# A5Y5A3 (PC1/MRPS28 fusion protein), Homo sapiens

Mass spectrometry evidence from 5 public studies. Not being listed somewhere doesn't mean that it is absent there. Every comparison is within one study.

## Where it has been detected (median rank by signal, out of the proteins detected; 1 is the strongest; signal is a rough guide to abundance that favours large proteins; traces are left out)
• breast — no. 1700 of 7300 (1 study)
• SEM cells — no. 2000 of 8100 (1 study)
• Mast97 cells — no. 2200 of 8700 (1 study)
• T24 cells — no. 2000 of 5700 (1 study)
• KCNR cells — no. 2700 of 8700 (1 study)
• MAST109 cells — no. 3400 of 8700 (1 study)

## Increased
• surgically resected breast tissue from patients with triple-negative breast cancer; triple-negative breast tumor vs matched adjacent non-tumor tissue: 2.4x (n=9)
• human HT-29 colorectal adenocarcinoma cells; 25 µM mitragynine (24 h) vs DMSO vehicle: 1.7x (n=5)